## MACF1 – Microtubule actin crosslinking factor 1, Canis lupus [F1Q1P4]

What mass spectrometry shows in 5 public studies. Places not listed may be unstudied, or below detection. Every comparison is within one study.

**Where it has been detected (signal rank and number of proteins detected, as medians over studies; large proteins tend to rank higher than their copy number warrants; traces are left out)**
* endothelial colony-forming cells	#320 of 7200 (1 study)
* MDCK cells (Canis lupus familiaris with Influenza A virus)	#610 of 1300 (1 study)
* SI-6 cells (Canis lupus familiaris with Influenza A virus)	#680 of 1300 (1 study)
* mammary tumor	#1100 of 2000 (1 study)

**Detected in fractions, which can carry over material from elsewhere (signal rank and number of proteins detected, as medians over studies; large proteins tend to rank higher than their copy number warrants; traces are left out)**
* dog uterine stromal cells, extracellular vesicles	#440 of 2200 (1 study)

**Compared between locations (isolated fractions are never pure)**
* duodenum vs stomach, in gastrointestinal mucus from dogs: quantified only in Stomach (n=2)